== CHMP2A – Charged multivesicular body protein 2a in Homo sapiens (entries 1 to 266 of 798) ==

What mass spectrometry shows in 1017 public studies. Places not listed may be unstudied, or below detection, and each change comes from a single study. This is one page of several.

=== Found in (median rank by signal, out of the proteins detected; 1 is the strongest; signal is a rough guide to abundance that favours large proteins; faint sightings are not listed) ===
  iPSC-derived dopaminergic neurons — rank 220 of 8800 (1 study)
  AGS cells — rank 250 of 5300 (3 studies, 170 to 1200)
  HPAF-II cells — rank 310 of 4900 (1 study)
  head and neck squamous cell carcinoma tumor — rank 430 of 9200 (1 study)
  blood — rank 410 of 3400 (1 study)
  colon goblet cells — rank 620 of 6800 (1 study)
  giant cell tumor of bone cells — rank 690 of 7000 (1 study)
  HFFF-TERT fibroblasts (Homo sapiens with human cytomegalovirus) — rank 700 of 7300 (1 study)
  stratum corneum — rank 530 of 3500 (1 study)
  neutrophils — rank 500 of 2900 (2 studies, 350 to 640)
  renal proximal tubular epithelial cells — rank 800 of 7500 (1 study)
  urine — rank 400 of 1700 (8 studies, middle half 370 to 580)
  exocrine pancreas parenchyma — rank 740 of 5900 (1 study)
  SK-MEL-147 cells — rank 880 of 8000 (1 study)
  renal proximal tubular epithelial cells (Homo sapiens with BK polyomavirus) — rank 860 of 7500 (1 study)
  RERF-LC-KJ cells — rank 570 of 3300 (1 study)
  VL-17A cells — rank 800 of 6100 (1 study)
  luminal progenitor cells — rank 780 of 5800 (1 study)
  mammary epithelial and breast cancer cell lines — rank 670 of 4300 (1 study)
  chorionic villus — rank 270 of 680 (1 study)
  22Rv1 cells — rank 750 of 5200 (7 studies, 170 to 1500)
  vertebra bone marrow — rank 780 of 5400 (1 study)
  iPSC-derived cardioids — rank 720 of 4600 (1 study)
  pelvis bone marrow — rank 780 of 5500 (1 study)
  QBI-293 cells — rank 900 of 7000 (1 study)
  OPM-2 cells — rank 1000 of 8100 (1 study)
  KM12SM cells — rank 920 of 6700 (1 study)
  urothelial cells (Homo sapiens with BK polyomavirus) — rank 1000 of 7500 (1 study)
  Flp-In 293 cells — rank 1000 of 7700 (1 study)
  synovial membrane — rank 980 of 7000 (1 study)
  osteoblasts — rank 1000 of 7100 (1 study)
  intermediate monocytes — rank 790 of 4100 (1 study)
  ABC-1 cells — rank 720 of 3300 (1 study)
  colon organoids — rank 1100 of 7500 (1 study)
  urothelial cells — rank 1100 of 7500 (1 study)
  midbrain organoids — rank 1000 of 6300 (1 study)
  aortic smooth muscle cells — rank 920 of 5300 (1 study)
  temporal artery — rank 840 of 4200 (1 study)
  bone marrow reticulocytes — rank 540 of 1700 (1 study)
  skin organoid epidermis — rank 1100 of 7100 (1 study)
  kidney endothelial cells — rank 1200 of 8500 (1 study)
  perirhinal cortex — rank 920 of 4900 (1 study)
  liver endothelial cells — rank 1200 of 8400 (1 study)
  lung endothelial cells — rank 1200 of 8500 (1 study)
  blood outgrowth endothelial cells — rank 1200 of 8300 (1 study)
  NCI-H292 cells — rank 1000 of 6000 (1 study)
  KM12C cells — rank 1100 of 6800 (1 study)
  brain endothelial cells — rank 1200 of 8500 (1 study)
  IMR-90 cells — rank 1200 of 7500 (1 study)
  cardiac endothelial cells — rank 1200 of 8400 (1 study)
  vertebra — rank 1000 of 5700 (1 study)
  HFFF2 cells — rank 1100 of 6700 (1 study)
  pancreatic stroma — rank 1000 of 5300 (1 study)
  limbal epithelial stem cells — rank 900 of 4100 (1 study)
  endothelial colony forming cells — rank 1300 of 8300 (1 study)
  OE19 cells — rank 800 of 3200 (1 study)
  occipital artery — rank 920 of 4200 (1 study)
  pelvis — rank 1000 of 5400 (1 study)
  pericytes — rank 1100 of 6500 (1 study)
  transplanted colon organoids — rank 980 of 4700 (1 study)
  thoracic aorta — rank 1200 of 6800 (1 study)
  HPNE cells — rank 1000 of 4900 (1 study)
  SK-MEL-2 cells — rank 1200 of 6600 (1 study)
  reticulocytes — rank 510 of 1200 (1 study)
  PEO1 cells — rank 1200 of 6300 (1 study)
  mesangial cells — rank 1200 of 6800 (1 study)
  spleen — rank 860 of 3200 (1 study)
  platelets — rank 900 of 3500 (5 studies, 580 to 1200)
  OV81.2 cells — rank 1300 of 7200 (1 study)
  colorectal adenoma — rank 1100 of 5200 (2 studies, 740 to 1500)
  intervertebral disc (Homo sapiens with Mycobacterium tuberculosis) — rank 580 of 1400 (1 study)
  HFFF-TERT fibroblasts — rank 1300 of 6900 (2 studies, 1200 to 1300)
  BT-549 cells — rank 1200 of 5900 (4 studies, 1000 to 1600)
  pericytes (Homo sapiens with Human immunodeficiency virus 1 with Severe acute respiratory syndrome coronavirus 2) — rank 1300 of 6500 (1 study)
  HFFF-TERT fibroblasts (Homo sapiens with Vaccinia virus) — rank 1300 of 6900 (2 studies)
  LP-1 cells — rank 1400 of 8100 (1 study)
  T47D cells — rank 1100 of 5200 (6 studies, 720 to 2700)
  left ventricle myocardium — rank 840 of 2800 (1 study)
  nasal epithelium ALI culture — rank 1000 of 4300 (1 study)
  pericytes (Homo sapiens with Severe acute respiratory syndrome coronavirus 2) — rank 1300 of 6500 (1 study)
  low-grade serous ovarian carcinoma cell lines — rank 1200 of 5500 (1 study)
  esophagus — rank 960 of 3400 (5 studies, 870 to 1700)
  infected red blood cells (Plasmodium falciparum with Homo sapiens) — rank 720 of 1900 (1 study)
  1321N1 cells — rank 1700 of 11000 (1 study)
  PC-3 cells — rank 1300 of 6600 (8 studies, middle half 1000 to 2000)
  retinal pigment epithelium — rank 1400 of 7100 (1 study)
  TT cells — rank 1500 of 8100 (1 study)
  red blood cells — rank 470 of 800 (2 studies, 410 to 540)
  MDA-MB-415 cells — rank 1100 of 4000 (1 study)
  melanoma — rank 1500 of 7300 (3 studies, 1000 to 1500)
  bronchoalveolar lavage fluid (Homo sapiens with Severe acute respiratory syndrome coronavirus 2) — rank 460 of 720 (1 study)
  bronchoalveolar lavage fluid — rank 740 of 1800 (3 studies, 620 to 2400)
  iPSC-derived midbrain dopaminergic neurons — rank 1400 of 6800 (2 studies, 1000 to 1800)
  Calu-3 cells — rank 1500 of 7400 (2 studies, 1100 to 1900)
  melanoma tumor — rank 910 of 2700 (1 study)
  SW480 cells — rank 1400 of 6700 (8 studies, middle half 1200 to 1600)
  RPMI-8226 cells — rank 1200 of 4900 (3 studies, 960 to 3400)
  LNCaP AI cells — rank 1400 of 6700 (1 study)
  HMy2.C1R cells — rank 1600 of 7700 (1 study)
  SK-MEL-28 cells — rank 1500 of 7000 (2 studies, 1200 to 1700)
  colorectal tumor — rank 1800 of 10000 (1 study)
  pancreas — rank 1300 of 5400 (4 studies, 1000 to 2800)
  A431 cells — rank 1400 of 6200 (4 studies, 1300 to 4000)
  3D bone model — rank 1000 of 3300 (1 study)
  glioblastoma cells — rank 1500 of 6800 (4 studies, 1200 to 3400)
  CD4+ CAR-T cells — rank 1300 of 5100 (1 study)
  leukemic stem/progenitor cells — rank 1600 of 7800 (1 study)
  HEK293 Flp-In cells — rank 1700 of 8400 (1 study)
  medulloblastoma tumor — rank 1700 of 8300 (1 study)
  MD55A3 cells — rank 1600 of 7700 (1 study)
  Ewing sarcoma cells — rank 1600 of 7300 (1 study)
  Merkel cell carcinoma xenograft tumor (Homo sapiens with Mus musculus) — rank 1900 of 11000 (1 study)
  Calu-3 cells (Homo sapiens with Severe acute respiratory syndrome coronavirus 2) — rank 1600 of 7400 (3 studies, 1200 to 2100)
  mobilized peripheral blood CD34+ cells — rank 1700 of 8300 (1 study)
  nasal epithelium ALI culture (Homo sapiens with Severe acute respiratory syndrome coronavirus 2) — rank 1200 of 4300 (1 study)
  trophectoderm-like cells — rank 1700 of 8600 (1 study)
  jejunal enterocytes — rank 1500 of 6200 (1 study)
  skull — rank 1200 of 4200 (2 studies, 930 to 1500)
  BLM cells — rank 1600 of 7700 (1 study)
  A549 cells — rank 1500 of 6400 (25 studies, middle half 1100 to 2200)
  K029A cells — rank 1500 of 6600 (1 study)
  A549 cells (Homo sapiens with Influenza A virus) — rank 1600 of 7100 (4 studies, 630 to 1900)
  gastric cancer cell lines — rank 1600 of 7500 (1 study)
  RCC4 cells — rank 1500 of 6300 (1 study)
  umbilical vein endothelial cells — rank 1400 of 5600 (4 studies, 1200 to 2300)
  valve interstitial cells — rank 1700 of 7600 (1 study)
  temporal cortex — rank 1300 of 4800 (2 studies, 650 to 2000)
  CD4+CCR6+ T cells — rank 1400 of 5000 (1 study)
  PANC-1 and stellate cell co-culture — rank 910 of 2200 (1 study)
  MRC-5 cells — rank 1300 of 4700 (2 studies, 1100 to 1600)
  kidney tubules — rank 1400 of 5000 (1 study)
  bone marrow mesenchymal stem cells — rank 1500 of 5500 (2 studies, 1200 to 1700)
  HEK293A cells — rank 1300 of 4400 (1 study)
  neurons — rank 1500 of 5800 (1 study)
  brain organoids (Homo sapiens with Oropouche virus) — rank 1400 of 5200 (1 study)
  skin tumor — rank 1600 of 6500 (1 study)
  SK-OV-3 cells — rank 1400 of 4800 (3 studies, 760 to 3100)
  double-positive cells — rank 1500 of 5800 (1 study)
  LNCaP cells — rank 1500 of 6000 (7 studies, 830 to 2500)
  NCI-H660 cells — rank 1900 of 9500 (1 study)
  A549 cells (Homo sapiens with Human adenovirus C serotype 5) — rank 1500 of 5600 (1 study)
  skull bone marrow — rank 1300 of 4300 (1 study)
  rectal cancer — rank 1300 of 4000 (1 study)
  THP-1 cells — rank 1600 of 6000 (11 studies, middle half 1400 to 2600)
  blood platelets — rank 1000 of 2600 (4 studies, 710 to 1400)
  MM.1S cells — rank 1500 of 5600 (8 studies, middle half 950 to 2000)
  liver metastasis — rank 1700 of 7000 (1 study)
  bile duct — rank 1400 of 4600 (1 study)
  brainstem organoids — rank 1100 of 3000 (1 study)
  dermal fibroblasts — rank 1500 of 5700 (7 studies, 1300 to 2500)
  A549 cells (Homo sapiens with Severe acute respiratory syndrome coronavirus 2) — rank 1400 of 4500 (3 studies, 1300 to 2200)
  WM239A cells — rank 1700 of 7200 (1 study)
  lung adenocarcinoma cells — rank 1700 of 7100 (2 studies, 1400 to 2000)
  gingival fibroblasts (Homo sapiens with Human alphaherpesvirus 1) — rank 1500 of 5200 (1 study)
  LPS141 cells — rank 1700 of 6600 (1 study)
  SK-N-SH cells (Homo sapiens with Severe acute respiratory syndrome coronavirus 2) — rank 1400 of 4600 (1 study)
  U1 cells (Homo sapiens with Human immunodeficiency virus 1) — rank 1700 of 6400 (1 study)
  MRC-5 cells (Homo sapiens with Simian adenovirus Y25 with Severe acute respiratory syndrome coronavirus 2) — rank 1600 of 5900 (1 study)
  skin fibroblasts — rank 1400 of 4500 (6 studies, 990 to 2700)
  Huh1 cells — rank 1600 of 5900 (2 studies, 930 to 2200)
  imBMEP-A cells — rank 1200 of 3500 (1 study)
  ovarian tumor — rank 1800 of 7300 (3 studies, 1700 to 3700)
  lung — rank 1600 of 5800 (5 studies, 1200 to 3200)
  RD cells (Homo sapiens with Enterovirus A71) — rank 1100 of 2600 (1 study)
  iPSC-derived astrocytes (Homo sapiens with JC polyomavirus) — rank 1800 of 7600 (1 study)
  metastatic pancreatic ductal adenocarcinoma tumor — rank 1800 of 7000 (1 study)
  heart left ventricle — rank 1600 of 5600 (2 studies, 1200 to 1900)
  brain — rank 1500 of 5100 (3 studies, 1400 to 2400)
  exocrine pancreas — rank 1600 of 5800 (2 studies, 1400 to 1800)
  myotubes — rank 1500 of 4800 (1 study)
  prostate cancer cells — rank 1900 of 8400 (2 studies, 740 to 3100)
  hESC-derived organoids — rank 1800 of 7200 (1 study)
  OCI-Ly1 cells — rank 1900 of 7900 (1 study)
  HK-2 cells (Homo sapiens with Severe acute respiratory syndrome coronavirus 2) — rank 1400 of 4300 (1 study)
  SEM cells — rank 1900 of 8100 (1 study)
  thrombus — rank 1000 of 2300 (1 study)
  iPSC-derived neuronal cells — rank 1900 of 7600 (1 study)
  right atrium — rank 1600 of 5200 (2 studies, 1200 to 1900)
  Jurkat cells — rank 1700 of 6500 (14 studies, middle half 1500 to 2200)
  A-498 cells — rank 1800 of 7400 (1 study)
  SH-SY5Y cells — rank 1800 of 7300 (14 studies, middle half 1500 to 2500)
  intervertebral disc — rank 810 of 1400 (1 study)
  Panc-1 cells — rank 1700 of 5900 (7 studies, 880 to 4200)
  epithelial cells — rank 1200 of 2900 (1 study)
  tear fluid — rank 1200 of 3100 (4 studies, 720 to 1600)
  pancreatic tumor — rank 2000 of 8200 (2 studies, 1500 to 2500)
  blood neutrophils — rank 1300 of 3500 (10 studies, middle half 1100 to 1400)
  cerebral organoids — rank 1800 of 6500 (6 studies, 1300 to 2700)
  induced neurons — rank 1900 of 7600 (3 studies, 1500 to 2000)
  Ishikawa cells — rank 1600 of 5400 (2 studies, 1200 to 2000)
  HT-29 cells — rank 1800 of 7100 (6 studies, 780 to 3000)
  thyroid gland — rank 1400 of 4100 (2 studies, 970 to 1800)
  entorhinal cortex — rank 1500 of 4800 (1 study)
  monocyte-derived macrophages — rank 1700 of 5700 (6 studies, 1500 to 3100)
  patient-derived glioblastoma cells — rank 1400 of 4100 (1 study)
  intestinal organoid monolayers (Homo sapiens with microbial community) — rank 1800 of 6300 (1 study)
  NCI-H23 cells — rank 1700 of 6100 (2 studies, 1700 to 1800)
  NCI-H1975 cells — rank 1600 of 5500 (2 studies, 1400 to 1900)
  H441 cells — rank 2000 of 7700 (2 studies, 1900 to 2000)
  tonsil — rank 1600 of 5000 (1 study)
  prefrontal cortex — rank 2100 of 8500 (1 study)
  cerebral cortex — rank 1600 of 5500 (5 studies, 1100 to 3600)
  neural progenitor cells — rank 1900 of 7300 (3 studies, 1400 to 2000)
  cardiac fibroblasts — rank 1400 of 3900 (1 study)
  Purkinje cells — rank 1300 of 3400 (1 study)
  telencephalic organoids — rank 1700 of 5900 (1 study)
  aortic endothelial cells — rank 1800 of 6100 (2 studies, 1200 to 2300)
  OECM-1 cells — rank 1800 of 6700 (1 study)
  OMM2.5 cells — rank 1300 of 3400 (1 study)
  HAP1 cells — rank 1900 of 7100 (10 studies, middle half 1700 to 2300)
  adrenal gland — rank 1900 of 6900 (2 studies, 1700 to 2100)
  AMO-1 cells — rank 1400 of 3900 (2 studies, 400 to 2500)
  mesenchymal stem cells — rank 1900 of 6900 (2 studies, 1200 to 2600)
  kidney cortex — rank 1600 of 4600 (2 studies, 1300 to 1800)
  TEX cells — rank 1900 of 6800 (1 study)
  regulatory T cells — rank 1300 of 3100 (1 study)
  keratinocytes — rank 1400 of 3900 (4 studies, 1200 to 2400)
  hematopoietic stem cells — rank 1400 of 3500 (1 study)
  iPSC-derived cardiomyocyte differentiation culture — rank 1500 of 4400 (1 study)
  SK-HEP-1 cells — rank 1400 of 3600 (1 study)
  articular chondrocytes — rank 2000 of 7200 (1 study)
  MV4-11 cells — rank 1800 of 6300 (6 studies, 900 to 2500)
  H1299 cells — rank 2000 of 7300 (3 studies, 1700 to 3100)
  small airway — rank 1200 of 2600 (1 study)
  breast — rank 1800 of 5900 (3 studies, 1700 to 3500)
  breast tumor — rank 1600 of 4600 (5 studies, 1400 to 2100)
  PNT1A cells — rank 1700 of 5300 (1 study)
  iPSC-derived cortical neurons — rank 1700 of 5500 (2 studies, 1500 to 1900)
  iPSC-derived astrocytes — rank 1900 of 6800 (4 studies, 1100 to 2800)
  BEAS-2B cells — rank 1700 of 5100 (2 studies, 1000 to 2300)
  EBC-1 cells — rank 2000 of 7100 (1 study)
  MOLT-4 cells — rank 1800 of 5600 (2 studies, 1400 to 2100)
  hepatic stellate cells — rank 1900 of 6400 (1 study)
  A549 cells (Homo sapiens with Influenza B virus) — rank 1700 of 5300 (1 study)
  pancreatic β-like cell spheroids — rank 1200 of 2400 (1 study)
  carotid atherosclerotic plaque — rank 1600 of 4400 (1 study)
  stem cell-derived islets — rank 1600 of 4700 (1 study)
  HCC1937 cells — rank 1500 of 4100 (1 study)
  maternal-fetal contact region — rank 830 of 1200 (1 study)
  Caco-2 cells (Homo sapiens with Severe acute respiratory syndrome coronavirus 2) — rank 1700 of 5200 (3 studies, 1600 to 1800)
  H9 embryonic stem cells — rank 1600 of 4600 (1 study)
  coronary artery endothelial cells — rank 1700 of 4800 (2 studies, 1300 to 2000)
  CD4+ T cells — rank 1700 of 5200 (4 studies, 1300 to 2600)
  metastatic tumor — rank 1100 of 2100 (1 study)
  CD8+ CAR-T cells — rank 1900 of 6400 (1 study)
  THP-1 macrophages (Homo sapiens with Vaccinia virus) — rank 2000 of 7200 (1 study)
  SK-N-BE(2)-C cells — rank 1700 of 4700 (1 study)
  pleura — rank 1800 of 5500 (1 study)
  honeycomb cyst airway — rank 1400 of 3500 (1 study)
  nasal mucosa — rank 1500 of 4000 (1 study)
  esophageal epithelium — rank 1200 of 2500 (1 study)
  A549 cells (Homo sapiens with Simian adenovirus Y25 with Severe acute respiratory syndrome coronavirus 2) — rank 2000 of 6400 (1 study)
  H460 cells — rank 2000 of 6500 (1 study)
  blood serum — rank 890 of 1300 (1 study)
  WI-38 cells — rank 1200 of 2500 (1 study)
  A375 cells — rank 1900 of 6100 (11 studies, middle half 1600 to 2500)
  iPSC-derived microglia — rank 2000 of 6500 (3 studies, 1500 to 3000)
  LX-2 cells — rank 2100 of 7300 (2 studies)
  HEK293T cells — rank 2000 of 6300 (21 studies, middle half 1600 to 2800)
  meninges — rank 1400 of 3100 (1 study)
  conventional CD4+ T cells — rank 1300 of 3000 (1 study)
  microglia — rank 2100 of 7200 (1 study)
  peripheral blood mononuclear cells — rank 2000 of 6300 (3 studies, 1500 to 2500)
  induced pluripotent stem cells — rank 2200 of 7700 (12 studies, middle half 2100 to 3000)
  thyroid — rank 1100 of 1900 (1 study)
  pancreatic neuroendocrine neoplasm — rank 2100 of 7000 (1 study)